## Proteome of extracellular vesicles from human PC3 prostate cancer cell culture medium [1-256 of 3595]

Conditioned medium from androgen-independent PC3 prostate cancer cells was cleared by low-speed centrifugation. Vesicles were then captured on a 20 nm anodic aluminium oxide filter in a centrifugal microfluidic disc, which collects the full size range of vesicles. The culture medium contained only a trace of exosome-depleted bovine serum.

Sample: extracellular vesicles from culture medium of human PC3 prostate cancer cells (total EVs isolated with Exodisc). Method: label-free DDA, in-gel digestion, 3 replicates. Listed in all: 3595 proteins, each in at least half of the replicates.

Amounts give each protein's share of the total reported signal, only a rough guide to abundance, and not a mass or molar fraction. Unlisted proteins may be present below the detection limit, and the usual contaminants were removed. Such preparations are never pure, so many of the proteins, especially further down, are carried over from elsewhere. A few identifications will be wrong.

| gene | protein | abundance (%) | annotated in |
| --- | --- | --- | --- |
| DHRS7 | Dehydrogenase/reductase SDR family member 7 | 8.2 | endoplasmic reticulum |
| DDX5 | Probable ATP-dependent RNA helicase DDX5 | 3.7 | nucleus and nucleolus |
| ESYT1 | Extended synaptotagmin-1 | 2.7 | endoplasmic reticulum and cell membrane |
| PGAM1 | Phosphoglycerate mutase 1 | 2.2 |  |
| ACTB | Actin, cytoplasmic 1 | 1.8 | cytoplasm and cytoskeleton |
| LGALS3BP | Galectin-3-binding protein | 1.7 | secreted and extracellular space |
| DYNC1H1 | Cytoplasmic dynein 1 heavy chain 1 | 1.5 | cytoplasm and cytoskeleton |
| GAPDH | Glyceraldehyde-3-phosphate dehydrogenase | 1.5 | cytoplasm and cytosol |
| EEF1A1 | Elongation factor 1-alpha 1 | 1.4 | cytoplasm and nucleus |
| LDHA | L-lactate dehydrogenase A chain | 1.2 | cytoplasm |
| HSP90AB1 | Heat shock protein HSP 90-beta | 1.2 | cytoplasm and melanosome |
| ENO1 | Alpha-enolase | 1.1 | cytoplasm and cell membrane |
| PLEC | Plectin | 0.95 | cytoplasm and cytoskeleton |
| ANXA2 | Annexin A2 | 0.95 | secreted and extracellular space |
| PKM | Pyruvate kinase PKM | 0.95 | cytoplasm and nucleus |
| PGK1 | Phosphoglycerate kinase 1 | 0.83 | cytoplasm and cytosol |
| AGRN | Agrin | 0.78 | secreted and extracellular space |
| TUBA1C | Tubulin alpha-1C chain | 0.78 | cytoplasm and cytoskeleton |
| FLNB | Filamin-B | 0.67 | cytoplasm and cell cortex |
| HSPA8 | Heat shock cognate 71 kDa protein | 0.58 | cytoplasm and melanosome |
| H4C1 | Histone H4 | 0.5 | nucleus and chromosome |
| FLNA | Filamin-A | 0.5 | cytoplasm and cell cortex |
| FN1 | Fibronectin | 0.49 | secreted and extracellular space |
| RPS27A | Ubiquitin-ribosomal protein eS31 fusion protein | 0.48 | cytoplasm and nucleus |
| HSP90B1 | Endoplasmin | 0.45 | endoplasmic reticulum and sarcoplasmic reticulum lumen |
| HSPA5 | Endoplasmic reticulum chaperone BiP | 0.44 | endoplasmic reticulum and melanosome |
| CEP290 | Centrosomal protein of 290 kDa | 0.43 | cytoplasm and cytoskeleton |
| CLTC | Clathrin heavy chain 1 | 0.43 | cytoplasmic vesicle membrane and membrane |
| H2AC18 | Histone H2A type 2-A | 0.4 | nucleus and chromosome |
| CSE1L | Exportin-2 | 0.39 | cytoplasm and nucleus |
| PRDX1 | Peroxiredoxin-1 | 0.39 | cytoplasm and melanosome |
| TUBB | Tubulin beta chain | 0.38 | cytoplasm and cytoskeleton |
| HSP90AA1 | Heat shock protein HSP 90-alpha | 0.38 | nucleus and cytoplasm |
| ALDOA | Fructose-bisphosphate aldolase A | 0.38 | cytoplasm and myofibril |
| TPI1 | Triosephosphate isomerase | 0.37 | cytoplasm |
| FECH | Ferrochelatase, mitochondrial | 0.37 | mitochondrion |
| DSP | Desmoplakin | 0.35 | cell junction and desmosome |
| YWHAZ | 14-3-3 protein zeta/delta | 0.34 | cytoplasm and melanosome |
| LDHB | L-lactate dehydrogenase B chain | 0.34 | cytoplasm and mitochondrion |
| NPEPPS | Puromycin-sensitive aminopeptidase | 0.33 | cytoplasm and cytosol |
| PRDX6 | Peroxiredoxin-6 | 0.33 | cytoplasm and lysosome |
| MYH9 | Myosin-9 | 0.32 | cytoplasm and cytoskeleton |
| VCP | Transitional endoplasmic reticulum ATPase | 0.31 | cytoplasm and cytosol |
| P4HB | Protein disulfide-isomerase | 0.31 | endoplasmic reticulum and melanosome |
| EIF4A1 | Eukaryotic initiation factor 4A-I | 0.31 | cytoplasm and perinuclear region |
| GPD2 | Glycerol-3-phosphate dehydrogenase, mitochondrial | 0.31 | mitochondrion |
| PTK7 | Inactive tyrosine-protein kinase 7 | 0.3 | membrane and cell junction |
| VCL | Vinculin | 0.3 | cell membrane and cell junction |
| ANXA5 | Annexin A5 | 0.3 |  |
| EEF2 | Elongation factor 2 | 0.3 | cytoplasm and nucleus |
| H3C1 | Histone H3.1 | 0.29 | nucleus and chromosome |
| ACTN4 | Alpha-actinin-4 | 0.29 | nucleus and cytoplasm |
| H2BC18 | Histone H2B type 2-F | 0.27 | nucleus and chromosome |
| HSPA1B | Heat shock 70 kDa protein 1B | 0.27 | cytoplasm and cytoskeleton |
| LAMC1 | Laminin subunit gamma-1 | 0.26 | secreted and extracellular space |
| RAN | GTP-binding nuclear protein Ran | 0.26 | nucleus and cytoplasm |
| ATP5F1A | ATP synthase F(1) complex subunit alpha, mitochondrial | 0.26 | mitochondrion and cell membrane |
| SYNCRIP | Heterogeneous nuclear ribonucleoprotein Q | 0.25 | cytoplasm and microsome |
| PDIA3 | Protein disulfide-isomerase A3 | 0.25 | endoplasmic reticulum and melanosome |
| SUCLG1 | Succinate--CoA ligase [ADP/GDP-forming] subunit alpha, mitochondrial | 0.25 | mitochondrion |
| HSPD1 | 60 kDa heat shock protein, mitochondrial | 0.25 | mitochondrion |
| H2BC20P | Putative histone H2B type 2-C | 0.25 | nucleus and chromosome |
| UBA1 | Ubiquitin-like modifier-activating enzyme 1 | 0.24 | cytoplasm and mitochondrion |
| MSN | Moesin | 0.23 | cell membrane and cytoplasm |
| IGLL5 | Immunoglobulin lambda-like polypeptide 5 | 0.23 | secreted |
| EEF1G | Elongation factor 1-gamma | 0.23 |  |
| YWHAE | 14-3-3 protein epsilon | 0.22 | nucleus and cytoplasm |
| PDCD6IP | Programmed cell death 6-interacting protein | 0.22 | cytoplasm and cytosol |
| CALR | Calreticulin | 0.22 | endoplasmic reticulum and cytoplasm |
| ITGB1 | Integrin beta-1 | 0.21 | cell membrane and cell projection |
| CFL1 | Cofilin-1 | 0.21 | nucleus and cytoplasm |
| NCL | Nucleolin | 0.21 | nucleus and nucleolus |
| GOT1 | Aspartate aminotransferase, cytoplasmic | 0.21 | cytoplasm |
| NME1 | Nucleoside diphosphate kinase A | 0.2 | cytoplasm and nucleus |
| PPIA | Peptidyl-prolyl cis-trans isomerase A | 0.2 | cytoplasm and secreted |
| PSMA3 | Proteasome subunit alpha type-3 | 0.19 | cytoplasm and nucleus |
| FASN | Fatty acid synthase | 0.19 | cytoplasm and melanosome |
| SPTAN1 | Spectrin alpha chain, non-erythrocytic 1 | 0.19 | cytoplasm and cytoskeleton |
| AHCY | Adenosylhomocysteinase | 0.19 | cytoplasm and melanosome |
| PRDX4 | Peroxiredoxin-4 | 0.19 | cytoplasm and endoplasmic reticulum |
| ANXA6 | Annexin A6 | 0.18 | cytoplasm and melanosome |
| PRDX2 | Peroxiredoxin-2 | 0.17 | cytoplasm |
| PRPF8 | Pre-mRNA-processing-splicing factor 8 | 0.17 | nucleus |
| NAPA | Alpha-soluble NSF attachment protein | 0.17 | cell membrane |
| EDIL3 | EGF-like repeat and discoidin I-like domain-containing protein 3 | 0.17 | secreted |
| FSCN1 | Fascin | 0.17 | cytoplasm and cytosol |
| VIM | Vimentin | 0.17 | cytoplasm and cytoskeleton |
| PTX3 | Pentraxin-related protein PTX3 | 0.17 | secreted |
| H3Y2 | Histone H3.X | 0.17 | nucleus and chromosome |
| HNRNPA2B1 | Heterogeneous nuclear ribonucleoproteins A2/B1 | 0.17 | nucleus and nucleoplasm |
| PYGB | Glycogen phosphorylase, brain form | 0.17 |  |
| VDAC2 | Non-selective voltage-gated ion channel VDAC2 | 0.17 | mitochondrion and membrane |
| CANX | Calnexin | 0.17 | endoplasmic reticulum and mitochondrion |
| STRAP | Serine-threonine kinase receptor-associated protein | 0.16 | cytoplasm and nucleus |
| XPO5 | Exportin-5 | 0.16 | nucleus and cytoplasm |
| PSMA6 | Proteasome subunit alpha type-6 | 0.16 | cytoplasm and nucleus |
| HPRT1 | Hypoxanthine-guanine phosphoribosyltransferase | 0.15 | cytoplasm |
| CLIC1 | Chloride intracellular channel protein 1 | 0.15 | nucleus and cytoplasm |
| PPIB | Peptidyl-prolyl cis-trans isomerase B | 0.15 | virion and endoplasmic reticulum |
| PSMA7 | Proteasome subunit alpha type-7 | 0.15 | cytoplasm and nucleus |
| GPI | Glucose-6-phosphate isomerase | 0.15 | cytoplasm and secreted |
| TLN1 | Talin-1 | 0.15 | cell projection and ruffle membrane |
| RPS4X | Small ribosomal subunit protein eS4, X isoform | 0.15 | cytoplasm and nucleus |
| MMP14 | Matrix metalloproteinase-14 | 0.15 | cell membrane and melanosome |
| IARS1 | Isoleucine--tRNA ligase, cytoplasmic | 0.15 | cytoplasm and cytosol |
| KATNAL2 | Katanin p60 ATPase-containing subunit A-like 2 | 0.15 | cytoplasm and cytoskeleton |
| HK1 | Hexokinase-1 | 0.14 | mitochondrion and cytoplasm |
| CCT8 | T-complex protein 1 subunit theta | 0.14 | cytoplasm and cytoskeleton |
| SLC25A5 | ADP/ATP translocase 2 | 0.14 | mitochondrion and membrane |
| NUDT9 | ADP-ribose pyrophosphatase, mitochondrial | 0.14 | mitochondrion |
| HNRNPA1 | Heterogeneous nuclear ribonucleoprotein A1 | 0.14 | nucleus and cytoplasm |
| RACK1 | Small ribosomal subunit protein RACK1 | 0.14 | cell membrane and cytoplasm |
| PFN1 | Profilin-1 | 0.14 | cytoplasm and cytoskeleton |
| MDH2 | Malate dehydrogenase, mitochondrial | 0.14 | mitochondrion |
| RAD23B | UV excision repair protein RAD23 homolog B | 0.14 | nucleus and cytoplasm |
| USP11 | Ubiquitin carboxyl-terminal hydrolase 11 | 0.13 | nucleus and cytoplasm |
| GANAB | Neutral alpha-glucosidase AB | 0.13 | endoplasmic reticulum and Golgi |
| SRRT | Serrate RNA effector molecule homolog | 0.13 | nucleus and nucleoplasm |
| TWF2 | Twinfilin-2 | 0.13 | cytoplasm and cytoskeleton |
| RPS3 | Small ribosomal subunit protein uS3 | 0.13 | cytoplasm and nucleus |
| ANPEP | Aminopeptidase N | 0.12 | cell membrane |
| CFB | Complement factor B | 0.12 | secreted and cell surface |
| ATP6V1A | V-type proton ATPase catalytic subunit A | 0.12 | cytoplasm and cytosol |
| ITGA2 | Integrin alpha-2 | 0.12 | membrane |
| ANXA11 | Annexin A11 | 0.12 | cytoplasm and melanosome |
| PLS3 | Plastin-3 | 0.12 | cytoplasm |
| MTA2 | Metastasis-associated protein MTA2 | 0.12 | nucleus |
| PRKDC | DNA-dependent protein kinase catalytic subunit | 0.12 | nucleus and nucleolus |
| FAM114A1 | Protein NOXP20 | 0.12 | cytoplasm |
| KRT18 | Keratin, type I cytoskeletal 18 | 0.12 | nucleus and cytoplasm |
| PSMA1 | Proteasome subunit alpha type-1 | 0.12 | cytoplasm and nucleus |
| FUT8 | Alpha-(1,6)-fucosyltransferase | 0.12 | Golgi |
| HEATR1 | HEAT repeat-containing protein 1 | 0.12 | nucleus and nucleolus |
| MYH10 | Myosin-10 | 0.12 | cell projection and lamellipodium |
| ARRDC1 | Arrestin domain-containing protein 1 | 0.11 | cell membrane |
| ARCN1 | Coatomer subunit delta | 0.11 | cytoplasm and Golgi |
| SPTBN1 | Spectrin beta chain, non-erythrocytic 1 | 0.11 | cytoplasm and cytoskeleton |
| ARF1 | ADP-ribosylation factor 1 | 0.11 | Golgi and synapse |
| ACTN1 | Alpha-actinin-1 | 0.11 | cytoplasm and cytoskeleton |
| EPRS1 | Bifunctional glutamate/proline--tRNA ligase | 0.11 | cytoplasm and cytosol |
| TKT | Transketolase | 0.11 |  |
| RAC1 | Ras-related C3 botulinum toxin substrate 1 | 0.11 | cell membrane and melanosome |
| GSR | Glutathione reductase, mitochondrial | 0.11 | mitochondrion and cytoplasm |
| JUP | Junction plakoglobin | 0.11 | cell junction and adherens junction |
| KPNB1 | Importin subunit beta-1 | 0.11 | cytoplasm and nucleus |
| RAB10 | Ras-related protein Rab-10 | 0.11 | cytoplasmic vesicle membrane and Golgi |
| CTNNB1 | Catenin beta-1 | 0.11 | cytoplasm and nucleus |
| ALDH9A1 | 4-trimethylaminobutyraldehyde dehydrogenase | 0.11 | cytoplasm and cytosol |
| ANXA7 | Annexin A7 | 0.11 |  |
| DLST | Dihydrolipoyllysine-residue succinyltransferase component of 2-oxoglutarate dehydrogenase complex, mitochondrial | 0.11 | mitochondrion and nucleus |
| SF3B3 | Splicing factor 3B subunit 3 | 0.11 | nucleus |
| HSPA9 | Stress-70 protein, mitochondrial | 0.11 | mitochondrion and nucleus |
| COL6A1 | Collagen alpha-1(VI) chain | 0.1 | secreted and extracellular space |
| VDAC1 | Non-selective voltage-gated ion channel VDAC1 | 0.1 | mitochondrion and cell membrane |
| RPSA | Small ribosomal subunit protein uS2 | 0.1 | cell membrane and cytoplasm |
| PARP1 | Poly [ADP-ribose] polymerase 1 | 0.1 | chromosome and nucleus |
| MTHFD1 | C-1-tetrahydrofolate synthase, cytoplasmic | 0.1 | cytoplasm |
| PSMB1 | Proteasome subunit beta type-1 | 0.1 | cytoplasm and nucleus |
| ATP5F1B | ATP synthase F(1) complex subunit beta, mitochondrial | 0.098 | mitochondrion |
| TAOK3 | Serine/threonine-protein kinase TAO3 | 0.098 | cytoplasm and cell membrane |
| ITGA3 | Integrin alpha-3 | 0.095 | cell membrane and cell projection |
| SEC24D | Protein transport protein Sec24D | 0.094 | cytoplasmic vesicle and copii-coated vesicle membrane |
| AGL | Glycogen debranching enzyme | 0.094 | cytoplasm |
| MDH1 | Malate dehydrogenase, cytoplasmic | 0.094 | cytoplasm and cytosol |
| XRCC5 | X-ray repair cross-complementing protein 5 | 0.094 | nucleus and nucleolus |
| NME2 | Nucleoside diphosphate kinase B | 0.094 | cytoplasm and cell projection |
| MME | Neprilysin | 0.093 | cell membrane |
| GSTP1 | Glutathione S-transferase P | 0.093 | cytoplasm and mitochondrion |
| NME3 | Nucleoside diphosphate kinase 3 | 0.092 | mitochondrion and cytoplasm |
| PSMB5 | Proteasome subunit beta type-5 | 0.091 | cytoplasm and nucleus |
| CPB2 | Carboxypeptidase B2 | 0.088 | secreted |
| ANXA1 | Annexin A1 | 0.087 | nucleus and cytoplasm |
| TFRC | Transferrin receptor protein 1 | 0.087 | cell membrane and melanosome |
| RNF213 | E3 ubiquitin-protein ligase RNF213 | 0.086 | cytoplasm and cytosol |
| CAT | Catalase | 0.086 | peroxisome |
| EIF2S1 | Eukaryotic translation initiation factor 2 subunit 1 | 0.085 | cytoplasm and stress granule |
| APP | Amyloid-beta precursor protein | 0.085 | cell membrane and membrane |
| DLAT | Dihydrolipoyllysine-residue acetyltransferase component of pyruvate dehydrogenase complex, mitochondrial | 0.085 | mitochondrion |
| RPS9 | Small ribosomal subunit protein uS4 | 0.084 | cytoplasm and nucleus |
| STAT1 | Signal transducer and activator of transcription 1-alpha/beta | 0.083 | cytoplasm and nucleus |
| SORD | Sorbitol dehydrogenase | 0.083 | mitochondrion and cell projection |
| FKBP10 | Peptidyl-prolyl cis-trans isomerase FKBP10 | 0.082 | endoplasmic reticulum |
| GDI2 | Rab GDP dissociation inhibitor beta | 0.081 | cytoplasm and membrane |
| FABP5 | Fatty acid-binding protein 5 | 0.081 | cytoplasm and nucleus |
| GCN1 | Stalled ribosome sensor GCN1 | 0.08 | cytoplasm |
| PSMD2 | 26S proteasome non-ATPase regulatory subunit 2 | 0.08 |  |
| PSMA5 | Proteasome subunit alpha type-5 | 0.08 | cytoplasm and nucleus |
| MYOF | Myoferlin | 0.079 | cell membrane and nucleus |
| LAMA5 | Laminin subunit alpha-5 | 0.079 | secreted and extracellular space |
| PDIA4 | Protein disulfide-isomerase A4 | 0.079 | endoplasmic reticulum and melanosome |
| LCP1 | Plastin-2 | 0.079 | cytoplasm and cytoskeleton |
| RPL7 | Large ribosomal subunit protein uL30 | 0.078 | cytoplasm |
| YWHAB | 14-3-3 protein beta/alpha | 0.077 | cytoplasm and melanosome |
| IQGAP1 | Ras GTPase-activating-like protein IQGAP1 | 0.076 | cell membrane and nucleus |
| LONP1 | Lon protease homolog, mitochondrial | 0.076 | mitochondrion |
| ATP1A1 | Sodium/potassium-transporting ATPase subunit alpha-1 | 0.076 | cell membrane and basolateral cell membrane |
| THBS1 | Thrombospondin-1 | 0.076 | secreted and cell surface |
| RPL11 | Large ribosomal subunit protein uL5 | 0.076 | nucleus and nucleolus |
| COPA | Coatomer subunit alpha | 0.075 | cytoplasm and Golgi |
| CAD | Multifunctional protein CAD | 0.075 | cytoplasm and nucleus |
| SDCBP | Syntenin-1 | 0.075 | cell junction and focal adhesion |
| RPN1 | Dolichyl-diphosphooligosaccharide--protein glycosyltransferase subunit 1 | 0.075 | endoplasmic reticulum and melanosome |
| FLNC | Filamin-C | 0.074 | cytoplasm and membrane |
| PSMC6 | 26S proteasome regulatory subunit 10B | 0.074 | cytoplasm and nucleus |
| CLSTN1 | Calsyntenin-1 | 0.074 | postsynaptic cell membrane and endoplasmic reticulum |
| RAP1B | Ras-related protein Rap-1b | 0.074 | cell membrane and cytoplasm |
| PSMA2 | Proteasome subunit alpha type-2 | 0.074 | cytoplasm and nucleus |
| TALDO1 | Transaldolase | 0.073 | nucleus and cytoplasm |
| PSMB2 | Proteasome subunit beta type-2 | 0.073 | cytoplasm and nucleus |
| UPF1 | Regulator of nonsense transcripts 1 | 0.073 | cytoplasm and p-body |
| ACLY | ATP-citrate synthase | 0.071 | cytoplasm and cytosol |
| MYH14 | Myosin-14 | 0.071 |  |
| TCP1 | T-complex protein 1 subunit alpha | 0.071 | cytoplasm and cytosol |
| WDR1 | WD repeat-containing protein 1 | 0.07 | cytoplasm and cytoskeleton |
| LRP1 | Prolow-density lipoprotein receptor-related protein 1 | 0.07 | cell membrane and membrane |
| CCT4 | T-complex protein 1 subunit delta | 0.07 | cytoplasm and melanosome |
| PABPC1 | Polyadenylate-binding protein 1 | 0.07 | cytoplasm and stress granule |
| DDB1 | DNA damage-binding protein 1 | 0.069 | cytoplasm and nucleus |
| PSMB6 | Proteasome subunit beta type-6 | 0.069 | cytoplasm and nucleus |
| ILF2 | Interleukin enhancer-binding factor 2 | 0.069 | nucleus and nucleolus |
| ADPRS | ADP-ribosylhydrolase ARH3 | 0.069 | nucleus and cytoplasm |
| EIF2S3 | Eukaryotic translation initiation factor 2 subunit 3 | 0.069 | cytoplasm and cytosol |
| FTH1 | Ferritin heavy chain | 0.069 | cytoplasm and lysosome |
| LGALS1 | Galectin-1 | 0.069 | secreted and extracellular space |
| SEC31A | Protein transport protein Sec31A | 0.068 | cytoplasm and cytoplasmic vesicle |
| TKFC | Triokinase/FMN cyclase | 0.068 |  |
| CPNE3 | Copine-3 | 0.068 | nucleus and cytoplasm |
| RAB7A | Ras-related protein Rab-7a | 0.067 | cytoplasmic vesicle and phagosome membrane |
| PLOD1 | Procollagen-lysine,2-oxoglutarate 5-dioxygenase 1 | 0.067 | rough endoplasmic reticulum membrane |
| RAB11B | Ras-related protein Rab-11B | 0.067 | recycling endosome membrane and cytoplasmic vesicle |
| CTSD | Cathepsin D | 0.067 | lysosome and melanosome |
| XRCC6 | X-ray repair cross-complementing protein 6 | 0.066 | nucleus and chromosome |
| CAND1 | Cullin-associated NEDD8-dissociated protein 1 | 0.066 | cytoplasm and nucleus |
| YWHAQ | 14-3-3 protein theta | 0.066 | cytoplasm |
| RPS18 | Small ribosomal subunit protein uS13 | 0.066 | cytoplasm |
| RRBP1 | Ribosome-binding protein 1 | 0.066 | endoplasmic reticulum |
| FLOT1 | Flotillin-1 | 0.065 | cell membrane and endosome |
| C2 | Complement C2 | 0.065 | secreted and cell surface |
| ALDOC | Fructose-bisphosphate aldolase C | 0.065 |  |
| PSMC2 | 26S proteasome regulatory subunit 7 | 0.064 | cytoplasm |
| PSMA4 | Proteasome subunit alpha type-4 | 0.064 | cytoplasm and nucleus |
| RPL6 | Large ribosomal subunit protein eL6 | 0.064 | cytoplasm and cytosol |
| PHB2 | Prohibitin-2 | 0.064 | mitochondrion and cytoplasm |
| SFXN3 | Sideroflexin-3 | 0.064 | mitochondrion |
| KTN1 | Kinectin | 0.064 | endoplasmic reticulum |
| RAB14 | Ras-related protein Rab-14 | 0.064 | recycling endosome and early endosome membrane |
| CCT3 | T-complex protein 1 subunit gamma | 0.063 | cytoplasm |
| HSPBP1 | Hsp70-binding protein 1 | 0.063 |  |
| CCT2 | T-complex protein 1 subunit beta | 0.063 | cytoplasm |
| ACO2 | Aconitate hydratase, mitochondrial | 0.063 | mitochondrion |
| LGALS3 | Galectin-3 | 0.063 | cytoplasm and nucleus |
| RPL10A | Large ribosomal subunit protein uL1 | 0.063 | cytoplasm |
| GGH | Gamma-glutamyl hydrolase | 0.063 | secreted and extracellular space |
| ITGA6 | Integrin alpha-6 | 0.063 | cell membrane |
| RPLP0 | Large ribosomal subunit protein uL10 | 0.063 | nucleus and cytoplasm |
| LRPPRC | Leucine-rich PPR motif-containing protein, mitochondrial | 0.063 | mitochondrion and nucleus |

Galectin-3-binding protein, annexins A2 and A5, extended synaptotagmin-1, agrin and PTK7 rank high, a mix of membrane and secreted proteins commonly found with vesicles. Glycolytic enzymes and chaperones are also abundant, as in most vesicle preparations.